## Vgf Neurosecretory protein VGF, Rattus norvegicus

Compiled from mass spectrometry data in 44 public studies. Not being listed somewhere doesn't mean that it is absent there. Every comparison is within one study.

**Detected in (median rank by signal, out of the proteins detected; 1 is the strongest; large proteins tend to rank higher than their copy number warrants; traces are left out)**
• prefrontal cortex [no. 2 of 64 (1 study)]
• amygdala [no. 3 of 76 (1 study)]
• dorsal striatum [no. 3 of 66 (1 study)]
• hypothalamus [no. 4 of 77 (1 study)]
• cultured neuronal cells [no. 63 of 6300 (1 study)]
• cerebrospinal fluid [no. 150 of 730 (2 studies, 35 to 260)]
• visual cortex [no. 250 of 1900 (1 study)]
• neurointermediate lobe of pituitary [no. 520 of 7400 (2 studies, 460 to 590)]
• PC12 cells [no. 540 of 3600 (3 studies, 72 to 1900)]
• INS-1 832/13 cells [no. 860 of 3200 (1 study)]
• INS-1 cells [no. 1200 of 5000 (1 study)]
• nucleus accumbens [no. 1200 of 4600 (3 studies, 3 to 2600)]
• cortical neurons [no. 1400 of 4700 (1 study)]
• hippocampus [no. 1500 of 4600 (8 studies, middle half 1200 to 1700)]
• INS-1E cells [no. 1800 of 6300 (2 studies, 800 to 2800)]
• oligodendrocyte precursor cells [no. 1400 of 3400 (1 study)]
• medial amygdala [no. 1800 of 4500 (1 study)]
• neocortex [no. 1600 of 3300 (1 study)]
• brain [no. 1800 of 3300 (6 studies, 840 to 2300)]
• medial prefrontal cortex [no. 2100 of 4500 (1 study)]
• lateral septum [no. 1900 of 3800 (1 study)]
• spinal cord [no. 2500 of 5500 (4 studies, 14 to 4100)]
• frontal cortex [no. 2800 of 5800 (2 studies, 1200 to 4300)]
• cerebellar white matter [no. 2700 of 4900 (1 study)]
• cerebellum molecular layer [no. 3500 of 5100 (1 study)]

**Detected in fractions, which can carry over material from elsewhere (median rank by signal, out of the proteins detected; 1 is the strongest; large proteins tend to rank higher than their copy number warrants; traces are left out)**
• cultured neuronal cells, culture medium [no. 4 of 2900 (1 study)]
• PC12 cells, culture medium [no. 60 of 1600 (2 studies, 4 to 120)]
• cultured neurons, membranes [no. 240 of 2300 (1 study)]
• INS-1E cells, membranes [no. 1100 of 9300 (1 study)]
• INS-1E cells, nucleus [no. 1300 of 9300 (1 study)]

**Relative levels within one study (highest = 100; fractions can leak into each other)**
• fractions of INS-1E cells: nucleus 100, membranes 95, whole 29, cytoplasm 6

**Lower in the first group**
• rat INS-1E insulinoma cells; thapsigargin 200 nM (24 h) vs untreated: 1.4× (n=2)

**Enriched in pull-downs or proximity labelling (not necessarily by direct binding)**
• streptavidin pull-downs of pacSph-labelled sphingolipid-protein complexes from Sgpl1-knockout rat Ins1E cells; UV crosslinking vs no UV, after pacSph labelling: 4.6× (n=4, technical repeats)

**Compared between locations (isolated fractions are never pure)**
• Rattus norvegicus INS-1E cells; cytoplasm vs total lysate: 6.5× lower (n=3)
• Rattus norvegicus INS-1E cells; membrane fraction vs total lysate: 2.7× higher (n=3)
• Rattus norvegicus INS-1E cells; nucleus vs total lysate: 3.2× higher (n=3)
• Rattus norvegicus; liver vs brain: quantified only in brain (n=8, technical repeats)